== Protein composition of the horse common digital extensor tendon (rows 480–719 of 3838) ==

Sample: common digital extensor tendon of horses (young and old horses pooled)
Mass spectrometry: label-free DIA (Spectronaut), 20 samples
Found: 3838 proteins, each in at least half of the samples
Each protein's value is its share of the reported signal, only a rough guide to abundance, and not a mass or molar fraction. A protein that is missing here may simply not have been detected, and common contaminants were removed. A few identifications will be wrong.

480. ACTN1, Alpha-actinin-1 [A0A3Q2I0A5]; 140 ppm
481. DDT, D-dopachrome decarboxylase [F6VPI8]; 140 ppm
482. ARF2, ADP-ribosylation factor 2 [A0A9L0RCE3]; 140 ppm
483. LMCD1, LIM and cysteine rich domains 1 [A0A9L0SPP5]; 140 ppm
484. COL4A1, Collagen type IV alpha 1 chain [A0A9L0SYP8]; 140 ppm
485. PROCR, Protein C receptor [F6WIE7]; 140 ppm, found in 19 of 20
486. GALM, Galactose mutarotase [A0A9L0SBB2]; 140 ppm
487. EEF1B2, Eukaryotic translation elongation factor 1 beta 2 [F6X756]; 140 ppm
488. CD109, CD109 molecule [A0A3Q2H3X2]; 140 ppm
489. SERPINB5, Serpin B5 [A0A9L0RW42]; 140 ppm
490. RPL22, Large ribosomal subunit protein eL22 [A0A9L0RBY0]; 140 ppm
491. CORO1C, Coronin [A0A3Q2IEP2]; 140 ppm
492. HDGFL2, Hepatoma-derived growth factor-related protein 2 [A0A3Q2L8N9]; 140 ppm, found in 19 of 20
493. NASP, Nuclear autoantigenic sperm protein [A0A5F5PSF2]; 140 ppm
494. ARCN1, Coatomer subunit delta [A0A5F5PT82]; 130 ppm
495. LRP1, LDL receptor related protein 1 [F6PMY4]; 130 ppm
496. LRG1, Leucine rich alpha-2-glycoprotein 1 [A0A9L0T558]; 130 ppm
497. APEX1, DNA-(apurinic or apyrimidinic site) endonuclease [A0A9L0RWG4]; 130 ppm
498. CFI, Complement factor I [A0A9L0RE17]; 130 ppm
499. RPL27A, Large ribosomal subunit protein uL15 [A0A9L0TH67]; 130 ppm
500. NUDT5, Nudix hydrolase 5 [A0A9L0R751]; 130 ppm
501. GLT8D2, Glycosyltransferase 8 domain containing 2 [A0A9L0T683]; 130 ppm, found in 13 of 20
502. HSPA2, Heat shock-related 70 kDa protein 2 [A0A3Q2HZW1]; 130 ppm
503. LOX, Lysyl oxidase homolog [A0A3Q2H482]; 130 ppm
504. SERPINF2, Serpin family F member 2 [A0A9L0TER8]; 130 ppm
505. RBM3, RNA binding motif protein 3 [A0A9L0TE13]; 130 ppm
506. PHB2, Prohibitin [F6XXH8]; 130 ppm
507. HAPLN3, Hyaluronan and proteoglycan link protein 3 [A0A5F5PRS6]; 130 ppm
508. MYLK, Myosin light chain kinase, smooth muscle [A0A3Q2H2B2]; 130 ppm
509. HDAC2, Histone deacetylase 2 [F7AF11]; 130 ppm
510. AKAP12, A-kinase anchoring protein 12 [A0A3Q2H659]; 130 ppm
511. ECHS1, Enoyl-CoA hydratase, mitochondrial [A0A9L0TSX4]; 130 ppm
512. PAFAH1B2, 1-alkyl-2-acetylglycerophosphocholine esterase [A0A9L0RNT8]; 130 ppm, found in 18 of 20
513. PDHA1, Pyruvate dehydrogenase E1 component subunit alpha [F6WQM7]; 130 ppm
514. FERMT2, FERM domain containing kindlin 2 [A0A9L0S7S8]; 130 ppm
515. SUMO2, Ubiquitin-like domain-containing protein [A0A9L0TKU7]; 130 ppm, found in 18 of 20
516. LEMD2, LEM domain nuclear envelope protein 2 [F6Q6S2]; 130 ppm
517. EEF1D, Elongation factor 1-delta [A0A9L0TU59]; 130 ppm
518. ERP29, Endoplasmic reticulum resident protein 29 [A0A9L0RSF5]; 130 ppm
519. GNAS, Adenylate cyclase-stimulating G alpha protein [F6X8Y3]; 130 ppm
520. PABPC1, Polyadenylate-binding protein [A0A3Q2I1M9]; 130 ppm
521. CD81, CD81 molecule [F6Q9S8]; 130 ppm
522. HNMT, Histamine N-methyltransferase [F7ATK9]; 130 ppm
523. CTSD, Cathepsin D [A0A3Q2I2V3]; 130 ppm
524. UGP2, UTP--glucose-1-phosphate uridylyltransferase [A0A3Q2I375]; 120 ppm
525. CAV2, Caveolin-2 [Q2QLB1]; 120 ppm
526. EHD3, EH domain containing 3 [F7CVS4]; 120 ppm
527. F7BYD1, ATP synthase subunit; 120 ppm
528. SDHA, Succinate dehydrogenase [ubiquinone] flavoprotein subunit, mitochondrial [A0A3Q2LMT8]; 120 ppm
529. ADRM1, ADRM1 26S proteasome ubiquitin receptor [F7DTG1]; 120 ppm
530. BANF1, Barrier-to-autointegration factor [F6YEV8]; 120 ppm
531. PSPC1, Paraspeckle component 1 [A0A3Q2IF57]; 120 ppm
532. TOR1AIP1, Torsin-1A-interacting protein 1 [A0A3Q2I9A2]; 120 ppm
533. IGFBP6, Insulin like growth factor binding protein 6 [A0A9L0RQ35]; 120 ppm
534. DDX39B, Spliceosome RNA helicase DDX39B [F6R0A9]; 120 ppm
535. PSMA1, Proteasome subunit alpha type [F6WZW6]; 120 ppm
536. ARHGAP1, Rho GTPase activating protein 1 [A0A9L0R1P2]; 120 ppm
537. MYOF, Myoferlin [F7A3J0]; 120 ppm
538. PGAM2, Phosphoglycerate mutase [A0A9L0TKB5]; 120 ppm
539. ITGB4, Integrin beta [A0A9L0RKR0]; 120 ppm
540. RPS19, Ribosomal protein S19 [A0A5F5PLG3]; 120 ppm
541. AP2B1, AP complex subunit beta [F6YFQ3]; 120 ppm
542. CTSC, Dipeptidyl peptidase 1 [A0A3Q2LHV6]; 120 ppm
543. SLC4A1, Anion exchange protein [Q2Z1P9]; 120 ppm
544. HDGF, Heparin binding growth factor [F6ZN26]; 120 ppm
545. VAPB, VAMP associated protein B and C [F7BJR6]; 120 ppm
546. LAMA4, Laminin subunit alpha 4 [F6ZDJ2]; 120 ppm
547. DRA, MHC class II DR alpha chain [F6S981]; 120 ppm
548. PA2G4, Proliferation-associated 2G4 [F7CMH2]; 120 ppm
549. RPL24, Large ribosomal subunit protein eL24 [A0A9L0SQQ5]; 120 ppm
550. PRMT5, Protein arginine N-methyltransferase 5 [A0A9L0R0C4]; 110 ppm
551. TMEM109, Transmembrane protein 109 [A0A5F5PZ82]; 110 ppm, found in 17 of 20
552. PSME1, Proteasome activator complex subunit 1 [A0A9L0RIQ9]; 110 ppm
553. ADD3, Adducin 3 [A0A9L0T0N0]; 110 ppm
554. SEPTIN2, Septin [A0A9L0R6Y1]; 110 ppm
555. CNN2, Calponin [A0A3Q2HEE5]; 110 ppm
556. RPS25, 40S ribosomal protein S25 [F6TXZ9]; 110 ppm
557. ATP1B3, Sodium/potassium-transporting ATPase subunit beta [A0A9L0S4F5]; 110 ppm
558. FOLR2, Folate receptor beta [F7A0H6]; 110 ppm
559. CYGB, Cytoglobin [A0A9L0RH43]; 110 ppm
560. UBE2D3, UBC core domain-containing protein [A0A9L0R5S6]; 110 ppm
561. LOC102149234, Adenylyl cyclase-associated protein [A0A3Q2H9I9]; 110 ppm
562. GNA14, G protein subunit alpha 14 [F7E3R8]; 110 ppm
563. COPB2, Coatomer subunit beta' [F6U783]; 110 ppm
564. UCHL5, Ubiquitin carboxyl-terminal hydrolase [A0A5F5PYL8]; 110 ppm
565. MECP2, Methyl-CpG-binding protein 2 [A0A9L0S4P2]; 110 ppm
566. HK1, hexokinase [A0A5F5PLX4]; 110 ppm
567. MYDGF, Myeloid derived growth factor [A0A5F5Q248]; 110 ppm
568. AIFM1, Apoptosis inducing factor mitochondria associated 1 [A0A5F5PMZ3]; 110 ppm
569. COL4A4, Collagen type IV alpha 4 chain [A0A5F5PGL5]; 110 ppm, found in 10 of 20
570. LOC100068926, Globin B1 [F6RF57]; 110 ppm
571. ITIH4, Inter-alpha-trypsin inhibitor heavy chain 4 [A0A3Q2H3F6]; 110 ppm
572. CLTB, Clathrin light chain [A0A3Q2IDM7]; 110 ppm
573. PTMA, Prothymosin alpha [A0A9L0RBN8]; 110 ppm
574. API5, Apoptosis inhibitor 5 [A0A5F5PLI6]; 110 ppm
575. GLOD4, Glyoxalase domain containing 4 [F6Z1U4]; 110 ppm
576. APRT, Adenine phosphoribosyltransferase [F6RHD5]; 110 ppm
577. CAPN1, Calpain-1 catalytic subunit [A0A9L0SKA5]; 110 ppm
578. K9K202, Cell division control protein 42 homolog; 110 ppm
579. EIF4H, Eukaryotic translation initiation factor 4H [A0A9L0RKW5]; 110 ppm
580. PSMC3, Proteasome 26S subunit, ATPase 3 [F6R449]; 110 ppm
581. SNX1, Sorting nexin 1 [A0A9L0SI41]; 110 ppm
582. LOC100051562, Lipocalin/cytosolic fatty-acid binding domain-containing protein [F7CQ86]; 110 ppm, found in 19 of 20
583. ZFYVE26, Zinc finger FYVE domain-containing protein 26 [F7ASH2]; 110 ppm, found in 16 of 20
584. CCT4, T-complex protein 1 subunit delta [F6Z6Q7]; 110 ppm
585. ALDH9A1, 4-trimethylaminobutyraldehyde dehydrogenase [A0A9L0S1T3]; 110 ppm
586. RANBP1, RAN binding protein 1 [A0A3Q2GZK6]; 110 ppm
587. UBE2V1, Ubiquitin-conjugating enzyme E2 variant 1 [A0A9L0RDV0]; 110 ppm
588. MAMDC2, MAM domain containing 2 [F6WBC8]; 110 ppm
589. Q95182, Major allergen Equ c 1; 110 ppm
590. LOC111772179, MICOS complex subunit [A0A3Q2LEB1]; 110 ppm
591. MTHFD1, C-1-tetrahydrofolate synthase, cytoplasmic [F6YIU8]; 110 ppm
592. RAB22A, RAB22A, member RAS onco family [A0A9L0RP90]; 110 ppm
593. LOC100049798, Ig-like domain-containing protein [A0A3Q2I6K2]; 110 ppm
594. CRYZ, Crystallin zeta [F6WB51]; 110 ppm
595. SNX2, Sorting nexin-2 [A0A9L0TEK7]; 100 ppm
596. C2, Complement C2 [A0A3Q2IDE0]; 100 ppm
597. TMOD3, Tropomodulin 3 [A0A9L0SYN8]; 100 ppm
598. SRI, Sorcin [A0A3Q2IEQ4]; 100 ppm
599. FLNC, Filamin C [A0A5F5PG69]; 100 ppm
600. PSMA5, Proteasome subunit alpha type [F6VEA3]; 100 ppm
601. DNM2, dynamin GTPase [F6UGD6]; 100 ppm
602. CAPZA2, F-actin-capping protein subunit alpha-2 [Q2QLA8]; 100 ppm
603. TRIM28, Tripartite motif containing 28 [A0A3Q2I129]; 100 ppm
604. IDH1, Isocitrate dehydrogenase [A0A9L0TM63]; 100 ppm
605. GLA, Alpha-galactosidase [F7B6D0]; 100 ppm, found in 19 of 20
606. BPIFA2, BPI fold containing family A member 2 [F7DU87]; 100 ppm
607. SYNM, Synemin [A0A9L0S1K2]; 100 ppm
608. TSN, Translin [A0A9L0TAU3]; 100 ppm
609. ATIC, Bifunctional purine biosynthesis protein ATIC [F7C555]; 100 ppm
610. RPL10A, Ribosomal protein [A0A9L0TBX2]; 100 ppm
611. LOC111772418, Elongin-A [A0A3Q2HWX6]; 100 ppm
612. SUB1, Activated RNA polymerase II transcriptional coactivator p15 [A0A5F5PJ04]; 100 ppm
613. RPS12, 40S ribosomal protein S12 [A0A3Q2I8Q1]; 100 ppm
614. XPO1, Exportin 1 [A0A3Q2IHI6]; 100 ppm
615. EMD, Emerin [A0A9L0S1Q6]; 100 ppm
616. GBP6, Guanylate binding protein family member 6 [A0A3Q2LTG3]; 100 ppm
617. TMED7, Transmembrane p24 trafficking protein 7 [A0A9L0T9N2]; 100 ppm
618. ATP5F1C, ATP synthase subunit gamma [F6SJM8]; 100 ppm
619. HSD17B12, Very-long-chain 3-oxoacyl-CoA reductase [A0A5F5PMD5]; 100 ppm
620. VDAC3, Voltage-dependent anion-selective channel protein 3 [A0A3Q2LEJ5]; 100 ppm
621. ILF3, Interleukin enhancer binding factor 3 [F6QJC7]; 99 ppm
622. OAT, Ornithine aminotransferase [A0A3Q2LQ87]; 99 ppm
623. CA2, Carbonic anhydrase [F6YS25]; 99 ppm
624. PGFS, Aldo-keto reductase family 1 member C23-like protein [Q6W8P9]; 99 ppm
625. CRIP1, Cysteine rich protein 1 [A0A3Q2KSQ5]; 99 ppm, found in 19 of 20
626. FBLN2, Fibulin 2 [F6YCN2]; 99 ppm
627. ARPC3, Actin-related protein 2/3 complex subunit 3 [A0A9L0S9U1]; 98 ppm
628. PDIA4, Protein disulfide-isomerase [F6WGL8]; 98 ppm
629. PSMC2, 26S proteasome regulatory subunit 7 [A0A3Q2KTE7]; 98 ppm
630. H1-5, H1.5 linker histone, cluster member [A0A9L0TDX4]; 98 ppm
631. SNU13, Ribonucloprotein [A0A9L0TEK0]; 98 ppm
632. CTTN, Cortactin [F6WKM3]; 98 ppm
633. F11R, Junctional adhesion molecule A [F7B6C3]; 97 ppm
634. PARVA, Parvin alpha [A0A9L0SEV0]; 96 ppm
635. CMPK1, UMP-CMP kinase [F7D3E3]; 96 ppm
636. NAXE, NAD(P)H-hydrate epimerase [A0A3Q2LNW9]; 96 ppm
637. EEF2, Eukaryotic translation elongation factor 2 [A0A9L0T0J4]; 95 ppm
638. UTRN, Utrophin [A0A9L0R0C1]; 95 ppm
639. PACSIN2, Protein kinase C and casein kinase substrate in neurons 2 [A0A9L0T362]; 95 ppm
640. ZPR1, ZPR1 zinc finger [F7AQ99]; 95 ppm, found in 18 of 20
641. NAPA, NSF attachment protein alpha [F7DE75]; 94 ppm
642. RPS7, 40S ribosomal protein S7 [F7DBJ7]; 94 ppm
643. DYNLL2, Dynein light chain [A0A9L0SKG8]; 94 ppm
644. RPS8, 40S ribosomal protein S8 [F7DW15]; 94 ppm
645. CAVIN2, Caveolae associated protein 2 [A0A9L0RPJ3]; 93 ppm
646. LOC100055927, Acyl-CoA thioester hydrolase/bile acid-CoA amino acid N-acetyltransferase domain-containing protein [A0A3Q2HX96]; 93 ppm
647. KHSRP, KH-type splicing regulatory protein [F7A984]; 93 ppm
648. PTGFRN, Prostaglandin F2 receptor inhibitor [A0A3Q2H196]; 93 ppm
649. HPRT1, Hypoxanthine phosphoribosyltransferase [F6SZG4]; 93 ppm
650. VPS26A, VPS26, retromer complex component A [A0A9L0TPG2]; 93 ppm
651. FABP4, Fatty acid-binding protein, adipocyte [A0A3Q2L425]; 93 ppm
652. CAPZA1, F-actin-capping protein subunit alpha [F6WWW7]; 93 ppm
653. EPHX1, Epoxide hydrolase 1 [A0A9L0TSG4]; 92 ppm
654. GDI1, Rab GDP dissociation inhibitor [A0A3Q2HND7]; 92 ppm
655. PCMT1, Protein-L-isoaspartate(D-aspartate) O-methyltransferase [A0A3Q2I233]; 92 ppm
656. ENTPD1, Ectonucleoside triphosphate diphosphohydrolase 1 [F6YP35]; 92 ppm
657. CALU, Calumenin [A0A9L0T8S3]; 92 ppm
658. CNPY2, Canopy FGF signaling regulator 2 [F7DEN7]; 92 ppm
659. H1-0, Histone H1.0 [A0A3Q2I5B1]; 92 ppm
660. PDLIM5, PDZ and LIM domain 5 [A0A5F5PHG7]; 92 ppm
661. ALDH1A2, Retinal dehydrogenase 2 [F7CVL4]; 91 ppm
662. RPS3A, Small ribosomal subunit protein eS1 [F6Z1Z7]; 91 ppm
663. MDP1, Magnesium dependent phosphatase 1 [F7AA29]; 91 ppm, found in 14 of 20
664. STX7, Syntaxin-7 [A0A3Q2HER3]; 91 ppm
665. RPS20, Small ribosomal subunit protein uS10 [F6RX11]; 91 ppm
666. CPSF6, Cleavage and polyadenylation specificity factor subunit 6 [A0A3Q2HYP0]; 91 ppm
667. ESYT2, Extended synaptotagmin 2 [A0A3Q2H5M8]; 91 ppm
668. ALDH6A1, methylmalonate-semialdehyde dehydrogenase (CoA acylating) [A0A3Q2KSA1]; 91 ppm
669. PGRMC2, Progesterone receptor membrane component 2 [A0A3Q2I364]; 90 ppm
670. MYO1D, Unconventional myosin-Id [A0A9L0RAJ5]; 90 ppm
671. AK3, GTP:AMP phosphotransferase AK3, mitochondrial [A0A5F5PR03]; 90 ppm
672. SCARB2, Scavenger receptor class B member 2 [A0A3Q2HE38]; 90 ppm
673. TMSB10, Thymosin beta-10 [P63314]; 90 ppm, found in 19 of 20
674. PAICS, PurE domain-containing protein [A0A9L0S927]; 90 ppm
675. LRRC59, Leucine rich repeat containing 59 [F6QIV1]; 90 ppm
676. LOC100050599, Microtubule associated protein RP/EB family member 3 [F6Q064]; 89 ppm
677. DLD, Dihydrolipoyl dehydrogenase [F6U3F1]; 89 ppm
678. TMEM119, Transmembrane protein 119 [F7D7Y6]; 89 ppm, found in 15 of 20
679. AK2, Adenylate kinase 2, mitochondrial [A0A9L0T7A7]; 89 ppm
680. KRAS, KRAS proto-onco, GTPase [A0A5F5Q049]; 89 ppm
681. TUFM, Elongation factor Tu [F7E244]; 89 ppm
682. CPXM2, Carboxypeptidase X, M14 family member 2 [A0A9L0TDV3]; 89 ppm
683. CTSZ, cathepsin X [A0A3Q2GZB6]; 88 ppm
684. TUBB6, Tubulin beta chain [F6XCF2]; 88 ppm
685. GNAI1, Guanine nucleotide-binding protein G(i) subunit alpha-1 [F7C7W3]; 88 ppm
686. CIRBP, Cold-inducible RNA-binding protein [A0A3Q2HDW9]; 88 ppm
687. PRKCSH, Glucosidase 2 subunit beta [F6WTL6]; 88 ppm
688. CAND1, Cullin-associated NEDD8-dissociated protein 1 [A0A9L0TIB6]; 88 ppm
689. DLAT, Acetyltransferase component of pyruvate dehydrogenase complex [A0A9L0TBB9]; 88 ppm
690. ITGA7, Integrin subunit alpha 7 [F7BE10]; 87 ppm
691. SARNP, SAP domain containing ribonucleoprotein [A0A5F5PZJ1]; 87 ppm
692. ACP1, Low molecular weight phosphotyrosine protein phosphatase [F6RLF4]; 87 ppm
693. HNRNPH3, Heteroous nuclear ribonucleoprotein H3 [F7BZZ0]; 87 ppm
694. LMOD1, Leiomodin 1 [A0A9L0RRR6]; 87 ppm
695. QPCT, Glutaminyl-peptide cyclotransferase [F6W773]; 87 ppm, found in 19 of 20
696. HNRNPUL2, Heterogeneous nuclear ribonucleoprotein U like 2 [A0A9L0SV08]; 86 ppm
697. SSB, Small RNA binding exonuclease protection factor La [A0A9L0S4G1]; 86 ppm
698. ENPP1, Ectonucleotide pyrophosphatase/phosphodiesterase 1 [A0A9L0T152]; 86 ppm
699. F6VQ14, Large ribosomal subunit protein P1; 86 ppm
700. PREP, Prolyl endopeptidase [A0A9L0R1L6]; 85 ppm
701. S100A6, Protein S100-A6 [O77691]; 85 ppm
702. ARF6, ADP-ribosylation factor 6 [F6PNU9]; 85 ppm
703. A0A3Q2H306, Ig-like domain-containing protein; 84 ppm, found in 15 of 20
704. HEBP1, Heme-binding protein 1 [A0A9L0RVR8]; 84 ppm
705. EIF5A, Eukaryotic translation initiation factor 5A-1 [A0A9L0TMN4]; 84 ppm
706. LOC100061656, Alpha-2-macroglobulin [F6QAD8]; 84 ppm
707. CPNE1, Copine 1 [A0A9L0T4L5]; 84 ppm
708. RPL13, 60S ribosomal protein L13 [F6ZX61]; 84 ppm
709. SPON2, Spondin 2 [A0A3Q2I9Y5]; 84 ppm
710. LOC100034242, Alcohol dehydrogenase E chain [P00327]; 84 ppm
711. MT-CO2, Cytochrome c oxidase subunit 2 [P48660]; 83 ppm
712. SDHB, Succinate dehydrogenase [ubiquinone] iron-sulfur subunit, mitochondrial [F6TEX7]; 83 ppm
713. NPM1, Nucleophosmin [F6X9D3]; 83 ppm
714. UAP1L1, UDP-N-acetylglucosamine pyrophosphorylase 1 like 1 [A0A3Q2GW03]; 83 ppm
715. SH3GL1, Endophilin-A2 [A0A9L0R116]; 83 ppm
716. GGT5, Gamma-glutamyltransferase 5 [A0A9L0RLZ1]; 83 ppm
717. RUVBL2, RuvB-like helicase [F6X277]; 83 ppm
718. ITGA1, Integrin subunit alpha 1 [A0A3Q2HMM5]; 83 ppm
719. FKBP2, peptidylprolyl isomerase [F6SMA2]; 82 ppm